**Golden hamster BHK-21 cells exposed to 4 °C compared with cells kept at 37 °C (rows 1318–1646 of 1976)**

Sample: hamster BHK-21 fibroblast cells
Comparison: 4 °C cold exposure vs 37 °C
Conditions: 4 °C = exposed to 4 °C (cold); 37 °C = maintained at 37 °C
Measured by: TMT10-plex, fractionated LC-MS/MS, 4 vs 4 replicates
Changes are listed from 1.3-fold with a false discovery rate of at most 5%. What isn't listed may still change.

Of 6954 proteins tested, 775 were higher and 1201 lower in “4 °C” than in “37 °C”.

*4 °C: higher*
Biogenesis of lysosome-related organelles complex 1 subunit 3 (Bloc1s3): 1.3×, q=7e-05; NF-kappa-B essential modulator (Ikbkg): 1.3×, q=1e-06; Induced myeloid leukemia cell differentiation protein Mcl-1 (Mcl1): 1.3×, q=3e-05; ADP-ribosylation factor-binding protein GGA3 isoform X2 (Gga3): 1.3×, q=9e-07; BolA-like protein 2 (Bola2b): 1.3×, q=2e-06; Eukaryotic peptide chain release factor GTP-binding subunit ERF3A isoform X2 (Gspt1): 1.3×, q=1e-06; Abl interactor 1 isoform X4 (Abi1): 1.3×, q=3e-06; Inter-alpha-trypsin inhibitor heavy chain H3 (Itih3): 1.3×, q=1e-05; Rho guanine nucleotide exchange factor 7 isoform X7 (Arhgef7): 1.3×, q=1e-06; Calponin (Cnn3): 1.3×, q=7e-06; E3 ubiquitin-protein ligase PPP1R11 (Ppp1r11): 1.3×, q=2e-06; Centrosomal protein of 55 kDa (Cep55): 1.3×, q=1e-06; Enolase-phosphatase E1 (Enoph1): 1.3×, q=1e-06; Zinc finger CCHC domain-containing protein 9 (Zcchc9): 1.3×, q=0.0003; Protein FAM135A-like (LOC101823091): 1.3×, q=6e-05; Formin-1 isoform X3 (Fmn1): 1.3×, q=9e-07; AMMECR1-like protein isoform X3 (Ammecr1l): 1.3×, q=0.002; Protein Hook homolog 1 (Hook1): 1.3×, q=1e-06; Protein TMED8 (Tmed8): 1.3×, q=1e-05; Mesoderm induction early response protein 3 isoform X2 (Mier3): 1.3×, q=2e-06; ADP-ribosylation factor-like protein 3 (LOC101833601): 1.3×, q=2e-06; YTH domain-containing family protein (Ythdf3): 1.3×, q=1e-06; HBS1-like protein (Hbs1l): 1.3×, q=1e-06; Coiled-coil domain-containing protein 186 (Ccdc186): 1.3×, q=1e-06; Mitotic-spindle organizing protein 2-like (LOC101831594): 1.3×, q=6e-06.
WD repeat-containing protein 41 isoform X2 (Wdr41): 1.3×, q=0.0001; Cytoskeleton-associated protein 2 (Ckap2): 1.3×, q=3e-06; E2 ubiquitin-conjugating enzyme (Ube2h): 1.3×, q=9e-07; Drebrin-like protein (Dbnl): 1.3×, q=9e-07; Ran-binding protein 3 isoform X1 (Ranbp3): 1.3×, q=1e-06; Transcription factor HIVEP2 (Hivep2): 1.3×, q=9e-05; Protein Mis18-beta (Oip5): 1.3×, q=0.0005; protein fem-1 homolog C (Fem1c): 1.3×, q=1e-06; Kinetochore-associated protein NSL1 homolog isoform X2 (Nsl1): 1.3×, q=0.0005; Fanconi anemia group I protein (Fanci): 1.3×, q=2e-05; Protein FAM160A1 isoform X3 (Fam160a1): 1.3×, q=6e-05; Pleckstrin homology domain-containing family O member 2 (Plekho2): 1.3×, q=9e-07; Epidermal growth factor receptor kinase substrate 8 (Eps8): 1.3×, q=1e-06; ETS-related transcription factor Elf-2 isoform X5 (Elf2): 1.3×, q=1e-06; Angiogenic factor with G patch and FHA domains 1 (Aggf1): 1.3×, q=0.0004; Serine/threonine-protein kinase RIO1 (Riok1): 1.3×, q=2e-06; Kanadaptin (Slc4a1ap): 1.3×, q=1e-06; DNA excision repair protein ERCC-6-like (Ercc6l): 1.3×, q=1e-06; Ubiquitin-associated protein 2-like (Ubap2l): 1.3×, q=4e-06; Protein NEDD1 (Nedd1): 1.3×, q=1e-06; phosphatidylinositol-3-phosphatase (Mtmr6): 1.3×, q=1e-06; Prefoldin subunit 2 (LOC101823264): 1.3×, q=2e-06; non-specific serine/threonine protein kinase (Pak2): 1.3×, q=1e-06; Biliverdin reductase A (Blvra): 1.3×, q=1e-06; Signal transducing adapter molecule 2 isoform X1 (Stam2): 1.3×, q=1e-06.
Zinc finger protein 330 (Znf330): 1.3×, q=5e-06; Nuclear receptor-binding protein isoform X2 (Nrbp1): 1.3×, q=5e-05; Ubiquitin-conjugating enzyme E2 Z (Ube2z): 1.3×, q=1e-06; Protein FAM135A (LOC101831722): 1.3×, q=0.002; Basic leucine zipper and W2 domain-containing protein 1 (Bzw1): 1.3×, q=1e-06; Trafficking protein particle complex subunit 2-like protein (Trappc2l): 1.3×, q=3e-06; Serine/threonine-protein kinase Nek3 isoform X4 (Nek3): 1.3×, q=2e-05; Dynein regulatory complex subunit 4 (Gas8): 1.3×, q=0.004; Matrix metalloproteinase-9 (Mmp9): 1.3×, q=0.0001; Cordon-bleu protein-like 1 isoform X6 (Cobll1): 1.3×, q=1e-06; Adaptin ear-binding coat-associated protein 1 (Necap1): 1.3×, q=1e-06; Protein MEMO1 (Memo1): 1.3×, q=1e-06; RPA-interacting protein isoform X1 (Rpain): 1.3×, q=0.0001; Adenylyltransferase and sulfurtransferase MOCS3 (Mocs3): 1.3×, q=3e-05; Chromatin assembly factor 1 subunit B (Chaf1b): 1.3×, q=2e-06; Disintegrin and metalloproteinase domain-containing protein 12 (Adam12): 1.3×, q=3e-06; Centrosomal protein of 192 kDa isoform X2 (Cep192): 1.3×, q=2e-06; Pantothenate kinase 3 (Pank3): 1.3×, q=1e-05; DnaJ homolog subfamily A member 1 (Dnaja1): 1.3×, q=2e-06; non-specific serine/threonine protein kinase (Stk10): 1.3×, q=2e-06; Kinetochore protein Spc24 (Spc24): 1.3×, q=1e-05; Ubiquitin thioesterase otulin (Otulin): 1.3×, q=1e-06; Bifunctional heparan sulfate N-deacetylase/N-sulfotransferase 1 (Ndst1): 1.3×, q=1e-05; NGFI-A-binding protein 1 (Nab1): 1.3×, q=2e-06; Peptidyl-prolyl cis-trans isomerase A (LOC106022166): 1.3×, q=0.002.
Ankyrin repeat and zinc finger domain-containing protein 1-like (LOC101836343): 1.3×, q=6e-06; KH homology domain-containing protein 4 (Kiaa0907): 1.3×, q=1e-06; PDZ domain-containing protein GIPC1 (Gipc1): 1.3×, q=1e-06; receptor protein-tyrosine kinase (Epha2): 1.3×, q=1e-06; Rab GTPase-activating protein 1-like (Rabgap1l): 1.3×, q=1e-06; Replication factor C subunit 2 (Rfc2): 1.3×, q=1e-05; Elongator complex protein 6 (Elp6): 1.3×, q=0.0001; Methionine synthase reductase (Mtrr): 1.3×, q=0.0006; DCN1-like protein (Dcun1d5): 1.3×, q=2e-06; Prolyl 3-hydroxylase OGFOD1 (Ogfod1): 1.3×, q=3e-05; Protein LSM14 homolog A (Lsm14a): 1.3×, q=2e-06; LIM domain kinase 2 (Limk2): 1.3×, q=5e-06; Hematopoietic lineage cell-specific protein (Hcls1): 1.3×, q=1e-06; Golgi membrane protein 1 (Golm1): 1.3×, q=0.0001; F-actin monooxygenase (Mical3): 1.3×, q=1e-06; Rho guanine nucleotide exchange factor 10 isoform X3 (Arhgef10): 1.3×, q=2e-06; cAMP-regulated phosphoprotein 19 (LOC110342464): 1.3×, q=2e-06; Multiple myeloma tumor-associated protein 2 (CUNH1orf35): 1.3×, q=7e-06; DNA replication complex GINS protein PSF1 (Gins1): 1.3×, q=2e-05; ATPase family AAA domain-containing protein 2 (Atad2): 1.3×, q=3e-05; Leucine-rich repeat and calponin homology domain-containing protein 3 isoform X5 (Lrch3): 1.3×, q=2e-06; 4'-phosphopantetheine phosphatase (Pank4): 1.3×, q=1e-06; Y-box-binding protein 3 (Ybx3): 1.3×, q=0.0003; Tubulin alpha chain (LOC101831620): 1.3×, q=2e-06; Disintegrin and metalloproteinase domain-containing protein 19 isoform X1 (Adam19): 1.3×, q=0.0003.
Ubiquitin-conjugating enzyme E2 D2 (Ube2d2): 1.3×, q=3e-06; RNA pseudouridylate synthase domain-containing protein 2 (Rpusd2): 1.3×, q=8e-05; Flap endonuclease 1 (Fen1): 1.3×, q=2e-06; phosphoinositide 5-phosphatase (LOC101840967): 1.3×, q=2e-06; Na(+)/H(+) exchange regulatory cofactor NHE-RF (Slc9a3r2): 1.3×, q=4e-05; Mitochondrial fission regulator (Mtfr2): 1.3×, q=0.005; Myotubularin-related protein 12 (Mtmr12): 1.3×, q=2e-06; Arpin (Arpin): 1.3×, q=2e-06; Prefoldin subunit 3 (Vbp1): 1.3×, q=2e-06; Tubulin alpha chain (Tuba4a): 1.3×, q=8e-06; Ubiquitin carboxyl-terminal hydrolase (Mindy1): 1.3×, q=2e-06; Kinesin-like protein KIF15 isoform X2 (Kif15): 1.3×, q=1e-06; Kelch-like protein 20 (Klhl20): 1.3×, q=4e-05; Eukaryotic translation initiation factor 4 gamma 1 (Eif4g1): 1.3×, q=2e-06; CAD protein isoform X2 (Cad): 1.3×, q=6e-06; E3 ubiquitin-protein ligase listerin (Ltn1): 1.3×, q=2e-06; Nuclear receptor coactivator 4 isoform X2 (Ncoa4): 1.3×, q=2e-05.

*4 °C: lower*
threonine--tRNA ligase (Tars2): 1.4×, q=2e-06; Neurotensin/neuromedin N (Nts): 1.4×, q=5e-06; Motile sperm domain-containing protein 2 (Mospd2): 1.4×, q=1e-06; Ras-related protein Rab-43 (Rab43): 1.4×, q=0.0001; Matrix-remodeling-associated protein 7 isoform X1 (Mxra7): 1.4×, q=7e-06; Neuropathy target esterase-like (LOC106023077): 1.4×, q=0.0001; Cytochrome c1 heme protein mitochondrial (LOC101832091): 1.4×, q=7e-06; Oligosaccharyltransferase complex subunit (Ostc): 1.4×, q=3e-05; Single-stranded DNA-binding protein (Ssbp1): 1.4×, q=4e-07; Translocon-associated protein subunit alpha (Ssr1): 1.4×, q=8e-07; Acyl-CoA dehydrogenase family member 9 mitochondrial (Acad9): 1.4×, q=3e-07; Centromere protein V (Cenpv): 1.4×, q=4e-07; Iron-sulfur clusters transporter ABCB7 mitochondrial (Abcb7): 1.4×, q=4e-07; Protein NipSnap homolog 3B (LOC101838061): 1.4×, q=4e-07; Pyruvate dehydrogenase phosphatase regulatory subunit mitochondrial (Pdpr): 1.4×, q=1e-06; 39S ribosomal protein L48 mitochondrial (Mrpl48): 1.4×, q=3e-07; Inhibitor of nuclear factor kappa-B kinase-interacting protein (Ikbip): 1.4×, q=4e-07; Cytochrome c oxidase subunit 4 (LOC101839655): 1.4×, q=1e-06; Sentrin-specific protease 7 isoform X2 (Senp7): 1.4×, q=2e-05; Translocation protein SEC63 homolog (Sec63): 1.4×, q=4e-07; Heterogeneous nuclear ribonucleoprotein A3 (Hnrnpa3): 1.4×, q=4e-07; HMG domain-containing protein 4 isoform X2 (Hmgxb4): 1.4×, q=5e-07; phenylalanine--tRNA ligase (Fars2): 1.4×, q=4e-07; 60 kDa heat shock protein mitochondrial (Hspd1): 1.4×, q=6e-07; Coiled-coil domain-containing protein 127 (Ccdc127): 1.4×, q=4e-07; Isocitrate dehydrogenase (Idh2): 1.4×, q=4e-07; Torsin-1A-interacting protein 1 (Tor1aip1): 1.4×, q=1e-06; Melanoma inhibitory activity protein 2 (Mia2): 1.4×, q=5e-07.
Non-histone chromosomal protein HMG-17 (Hmgn2): 1.4×, q=5e-06; peptidylprolyl isomerase (Fkbp2): 1.4×, q=4e-07; Lipase (Lipa): 1.4×, q=1e-05; Tetraspanin (Cd81): 1.4×, q=4e-07; rRNA 2'-O-methyltransferase fibrillarin (Fbl): 1.4×, q=7e-07; non-specific serine/threonine protein kinase (Csnk1g2): 1.4×, q=1e-05; von Willebrand factor A domain-containing protein 8 (Vwa8): 1.4×, q=4e-07; Mitochondrial import inner membrane translocase subunit Tim21 (Timm21): 1.4×, q=4e-07; Fibronectin type-III domain-containing protein 3A (Fndc3a): 1.4×, q=7e-07; Prolyl 4-hydroxylase subunit alpha-1 (P4ha1): 1.4×, q=6e-07; PRA1 family protein (Arl6ip5): 1.4×, q=9e-07; E3 UFM1-protein ligase 1 (Ufl1): 1.4×, q=3e-06; Histone H1.5 (LOC101840609): 1.4×, q=0.0006; non-specific serine/threonine protein kinase (Trpm7): 1.4×, q=4e-07; Small nuclear ribonucleoprotein-associated protein (LOC106022674): 1.4×, q=7e-07; Methyltransferase-like protein 17 mitochondrial (Mettl17): 1.4×, q=3e-06; Probable Methyltransferase-like protein 15 (Mettl15): 1.4×, q=4e-07; Integral membrane protein 2 (Itm2b): 1.4×, q=3e-05; Mitochondrial ribonuclease P catalytic subunit (Kiaa0391): 1.4×, q=4e-07; LMBR1 domain-containing protein 2 (Lmbrd2): 1.4×, q=0.0002; Procollagen-lysine 2-oxoglutarate 5-dioxygenase 1 (Plod1): 1.4×, q=4e-07; Glycerol-3-phosphate acyltransferase 4 (Gpat4): 1.4×, q=5e-07; Ankyrin repeat and SOCS box protein 5 isoform X1 (Asb5): 1.4×, q=7e-07; Tetraspanin (Cd63): 1.4×, q=2e-05; NADH dehydrogenase [ubiquinone] 1 alpha subcomplex subunit 6 (Ndufa6): 1.4×, q=4e-07; Pro-cathepsin H (Ctsh): 1.4×, q=8e-07; 3-ketoacyl-[acyl-carrier-protein] reductase beta subunit (Cbr4): 1.4×, q=3e-07; Serine hydroxymethyltransferase (Shmt2): 1.4×, q=4e-07.
procollagen galactosyltransferase (Colgalt1): 1.4×, q=4e-07; phosphoenolpyruvate carboxykinase (GTP) (LOC106023045): 1.4×, q=9e-07; Thioredoxin domain-containing protein 12 (Txndc12): 1.4×, q=0.0001; Mesencephalic astrocyte-derived neurotrophic factor (Manf): 1.4×, q=5e-06; Endoplasmic reticulum lectin (Erlec1): 1.4×, q=5e-07; Presequence protease mitochondrial (Pitrm1): 1.4×, q=5e-07; Pyruvate dehydrogenase E1 component subunit beta (Pdhb): 1.4×, q=5e-07; ADP-ribosylation factor-like protein 8B (Arl8b): 1.4×, q=4e-07; Dynein heavy chain 8 axonemal (Dnah8): 1.4×, q=0.0006; protein sel-1 homolog 1 precursor (Sel1l): 1.4×, q=5e-07; GDP-fucose protein O-fucosyltransferase 2 (Pofut2): 1.4×, q=4e-07; Prohibitin (Phb2): 1.4×, q=9e-07; WD repeat-containing protein 3 (Wdr3): 1.4×, q=5e-07; Junctional sarcoplasmic reticulum protein 1 isoform X2 (Jsrp1): 1.4×, q=2e-06; Disintegrin and metalloproteinase domain-containing protein 10 (Adam10): 1.4×, q=9e-06; Lysosomal alpha-glucosidase (Gaa): 1.4×, q=5e-07; NADH-cytochrome b5 reductase (LOC101842045): 1.4×, q=5e-07; Transmembrane protein 9B isoform X1 (Tmem9b): 1.4×, q=2e-06; Phosphoglucomutase-like protein 5 (Pgm5): 1.4×, q=7e-07; Transmembrane emp24 domain-containing protein 7 (Tmed7): 1.4×, q=5e-07; Uncharacterized protein C6orf203 homolog (CUNH6orf203): 1.4×, q=5e-07; Metaxin-2 isoform X1 (Mtx2): 1.4×, q=5e-07; Acyl carrier protein (LOC110340045): 1.4×, q=7e-05; Sorting and assembly machinery component 50 homolog (Samm50): 1.4×, q=5e-07; tryptophan--tRNA ligase (Wars2): 1.4×, q=9e-07; Cytochrome c oxidase subunit 3 (COX3): 1.4×, q=2e-06; GPI-anchor transamidase (Pigk): 1.4×, q=1e-06; ATP-dependent Clp protease proteolytic subunit (Clpp): 1.4×, q=7e-07.
Paraoxonase (Pon2): 1.4×, q=8e-07; Dehydrogenase/reductase SDR family member 7 (LOC101828166): 1.4×, q=4e-07; Sarcosine dehydrogenase mitochondrial (Sardh): 1.4×, q=5e-07; GDP-Man:Man(3)GlcNAc(2)-PP-Dol alpha-1 2-mannosyltransferase (Alg11): 1.4×, q=9e-06; thioredoxin-disulfide reductase (Txnrd2): 1.4×, q=7e-07; Prohibitin (Phb): 1.4×, q=5e-07; sn-1-specific diacylglycerol lipase ABHD11 (Abhd11): 1.4×, q=5e-07; Protein unc-13 homolog D (Unc13d): 1.4×, q=4e-05; RNA helicase (Helz2): 1.4×, q=7e-07; protein disulfide-isomerase (Tmx3): 1.4×, q=5e-07; Succinyl-CoA:3-ketoacid-coenzyme A transferase (Oxct1): 1.4×, q=5e-07; Large ribosomal subunit protein uL10m (Mrpl10): 1.4×, q=8e-07; delta-sarcoglycan (Sgcd): 1.4×, q=3e-06; Reticulophagy receptor FAM134B isoform X1 (Retreg1): 1.4×, q=5e-06; Heterogeneous nuclear ribonucleoprotein H3 isoform X3 (Hnrnph3): 1.4×, q=8e-07; Protein FAM234A (Fam234a): 1.4×, q=9e-07; Elongation factor Ts mitochondrial (Tsfm): 1.4×, q=5e-07; AT-rich interactive domain-containing protein 1B (Arid1b): 1.4×, q=4e-07; Elongation factor Tu (Tufm): 1.4×, q=5e-07; protein acetyllysine N-acetyltransferase (Sirt3): 1.4×, q=0.0003; Transcriptional enhancer factor TEF-3 (Tead4): 1.4×, q=9e-07; Paraplegin isoform X3 (Spg7): 1.4×, q=5e-07; methylcrotonoyl-CoA carboxylase (Mccc2): 1.4×, q=7e-07; Elongation of very long chain fatty acids protein 5 (Elovl5): 1.4×, q=1e-06; Tafazzin family protein (Taz): 1.4×, q=3e-06; Lysophosphatidylcholine acyltransferase 2 (Lpcat2): 1.4×, q=4e-05; Alpha-globin transcription factor CP2 isoform X1 (Tfcp2): 1.4×, q=0.001; choline-phosphate cytidylyltransferase (Pcyt1a): 1.4×, q=9e-07.
Beta-1 3-glucosyltransferase (B3glct): 1.4×, q=4e-07; Ras-related protein Rab-7a (LOC101839102): 1.4×, q=1e-06; Vesicular integral-membrane protein VIP36 isoform X1 (Lman2): 1.4×, q=5e-07; DBH-like monooxygenase protein 1 (Moxd1): 1.4×, q=5e-07; peptidylprolyl isomerase (Fkbp9): 1.4×, q=2e-06; RING finger protein 121 (Rnf121): 1.4×, q=5e-06; Fatty acyl-CoA reductase (Far1): 1.4×, q=1e-06; CMP-sialic acid transporter isoform X2 (Slc35a1): 1.4×, q=3e-06; Nuclear mitotic apparatus protein 1 isoform X1 (Numa1): 1.4×, q=5e-07; Sulfide:quinone oxidoreductase mitochondrial (Sqor): 1.4×, q=5e-07; Large ribosomal subunit protein uL1m (Mrpl1): 1.4×, q=5e-07; Sulfide:quinone oxidoreductase mitochondrial-like (LOC106022852): 1.4×, q=5e-07; Tumor necrosis factor receptor superfamily member 6 (Fas): 1.4×, q=8e-06; Proline-rich protein 14 isoform X3 (Prr14): 1.4×, q=0.0009; Reticulocalbin-1 (Rcn1): 1.4×, q=1e-06; Protein FAM136A (Fam136a): 1.4×, q=9e-05; Plectin isoform X2 (LOC101836251): 1.4×, q=7e-05; Calcium load-activated calcium channel (Tmco1): 1.4×, q=1e-05; Meckelin (Tmem67): 1.4×, q=0.0003; Reticulocalbin-2 (Rcn2): 1.4×, q=3e-06; Transmembrane protein 230 (Tmem230): 1.4×, q=1e-06; Sidoreflexin (Sfxn1): 1.4×, q=2e-06; Microsomal glutathione S-transferase 1 (Mgst1): 1.4×, q=5e-07; Glycosylphosphatidylinositol anchor attachment 1 protein (Gpaa1): 1.4×, q=6e-07; MTOR-associated protein MEAK7 (Tldc1): 1.4×, q=9e-06; Mitochondrial import receptor subunit TOM40 homolog (Tomm40): 1.4×, q=6e-07; LRP chaperone MESD (Mesd): 1.4×, q=7e-07; Dihydroxyacetone phosphate acyltransferase (Gnpat): 1.4×, q=1e-06.
Golgi reassembly-stacking protein 1 (Gorasp1): 1.4×, q=5e-07; Secretory carrier-associated membrane protein (Scamp1): 1.4×, q=2e-06; CD97 antigen isoform X3 (Adgre5): 1.4×, q=4e-07; Nucleoside diphosphate-linked moiety X motif 8 (Nudt8): 1.4×, q=0.0003; Lysosomal membrane ascorbate-dependent ferrireductase CYB561A3 (LOC101841130): 1.4×, q=7e-06; Methionyl-tRNA formyltransferase mitochondrial (Mtfmt): 1.4×, q=9e-06; plasminogen receptor (KT) (Plgrkt): 1.4×, q=3e-05; Metalloproteinase inhibitor 1 (Timp1): 1.4×, q=0.0005; ATP-binding cassette sub-family A member 3 (LOC101824409): 1.4×, q=1e-06; ATP synthase mitochondrial F1 complex assembly factor 2 isoform X2 (Atpaf2): 1.4×, q=5e-07; Isobutyryl-CoA dehydrogenase mitochondrial (Acad8): 1.4×, q=5e-07; Cytoskeleton-associated protein 4 (Ckap4): 1.4×, q=6e-07; Centrosomal protein of 128 kDa isoform X3 (Cep128): 1.4×, q=0.001; Thioredoxin-related transmembrane protein 1 (Tmx1): 1.4×, q=1e-05; DNA topoisomerase 2 (Top2b): 1.4×, q=6e-07; Protein GPR108 (Gpr108): 1.4×, q=6e-07; Leucyl-cystinyl aminopeptidase (Lnpep): 1.4×, q=6e-07; NADH dehydrogenase [ubiquinone] 1 beta subcomplex subunit 3 (Ndufb3): 1.4×, q=5e-06; Two pore calcium channel protein 1 isoform X2 (Tpcn1): 1.4×, q=2e-06; 7-dehydrocholesterol reductase (Dhcr7): 1.4×, q=6e-07; FAS-associated factor 2 isoform X1 (Faf2): 1.4×, q=6e-07; Proton-coupled zinc antiporter SLC30A9 mitochondrial (Slc30a9): 1.4×, q=0.0001; non-specific serine/threonine protein kinase (Stk16): 1.4×, q=6e-06; Junction plakoglobin (Jup): 1.4×, q=6e-07; Thioredoxin-dependent peroxide reductase mitochondrial (Prdx3): 1.4×, q=5e-07; Poly(RC)-binding protein 4 isoform X4 (Pcbp4): 1.4×, q=0.0003; peptidylprolyl isomerase (Fkbp10): 1.4×, q=6e-07; Insulin receptor substrate 1 (Irs1): 1.4×, q=7e-06.
Atlastin-1 (Atl1): 1.4×, q=0.001; Calcium channel flower homolog isoform X2 (Cacfd1): 1.4×, q=8e-05; Calcium signal-modulating cyclophilin ligand isoform X2 (Camlg): 1.4×, q=1e-06; Complex III assembly factor LYRM7 (Lyrm7): 1.4×, q=2e-06; Transmembrane protein 94 isoform X4 (Tmem94): 1.4×, q=4e-06; Zinc finger protein 280C isoform X2 (Znf280c): 1.4×, q=1e-06; Ubiquinone biosynthesis protein (Coq9): 1.4×, q=7e-07; H-2 class II histocompatibility antigen A-U alpha chain (LOC101834602): 1.4×, q=6e-07; Complement component receptor 1-like protein (Cr1l): 1.4×, q=6e-07; Serine beta-lactamase-like protein LACTB mitochondrial isoform X1 (Lactb): 1.4×, q=5e-07; Mitochondrial GTPase 1 (Mtg1): 1.4×, q=3e-06; Regulator of microtubule dynamics protein 1 (Rmdn1): 1.4×, q=6e-07; AFG3-like protein 2 (Afg3l2): 1.4×, q=7e-07; Protein MAK16 homolog (Mak16): 1.4×, q=7e-07; Evolutionarily conserved signaling intermediate in Toll pathway mitochondrial (Ecsit): 1.4×, q=7e-07; Iron-sulfur cluster assembly 2 homolog mitochondrial (Isca2): 1.4×, q=6e-07; Membrane-associated progesterone receptor component 2 (Pgrmc2): 1.4×, q=1e-06; Chromatin target of PRMT1 protein (Chtop): 1.4×, q=1e-05; Transcriptional enhancer factor TEF-1 (Tead1): 1.4×, q=5e-07; Protein YIF1 (Yif1a): 1.4×, q=1e-05; Guanine nucleotide-binding protein G(I)/G(S)/G(T) subunit beta-2 (Gnb2): 1.4×, q=5e-07; Disheveled-associated activator of morphogenesis 2 isoform X2 (Daam2): 1.4×, q=3e-05; Mitochondrial import inner membrane translocase subunit Tim29 (Timm29): 1.4×, q=5e-06; GrpE protein homolog 2 mitochondrial (LOC106022859): 1.4×, q=0.0001; Lethal(3)malignant brain tumor-like protein 3 isoform X2 (L3mbtl3): 1.4×, q=3e-05; asparagine--tRNA ligase (Nars2): 1.4×, q=1e-06; NADH-ubiquinone oxidoreductase 75 kDa subunit mitochondrial (Ndufs1): 1.4×, q=6e-07; Titin-like (LOC110339770): 1.4×, q=7e-07.
5'-3' exonuclease PLD3 (Pld3): 1.4×, q=9e-07; alpha-1 2-Mannosidase (Edem3): 1.4×, q=1e-06; Glioma tumor suppressor candidate region gene 1 protein isoform X3 (Bicra): 1.4×, q=8e-05; Cytochrome c oxidase subunit 1 (COX1): 1.4×, q=2e-05; Cytochrome c oxidase assembly factor 4 homolog mitochondrial (LOC101834814): 1.4×, q=2e-05; very-long-chain enoyl-CoA reductase (Tecr): 1.4×, q=7e-07; peptidylprolyl isomerase (Fkbp11): 1.4×, q=7e-07; Probable hydrolase PNKD (LOC101830409): 1.4×, q=0.0001; NADH dehydrogenase [ubiquinone] 1 alpha subcomplex subunit 9 mitochondrial (Ndufa9): 1.4×, q=7e-07; Gamma-aminobutyric acid receptor-associated protein-like 1 (Gabarapl1): 1.4×, q=0.0001; Ras-related protein Rab-1A (Rab1a): 1.4×, q=8e-06; Methionine aminopeptidase (Metap1d): 1.4×, q=3e-06; ER membrane protein complex subunit 6 (Emc6): 1.4×, q=1e-05; RING finger protein 145 (Rnf145): 1.4×, q=0.0003; Signal peptidase complex subunit 2 (Spcs2): 1.4×, q=7e-07; Acetyl-coenzyme A transporter 1 (Slc33a1): 1.4×, q=7e-07.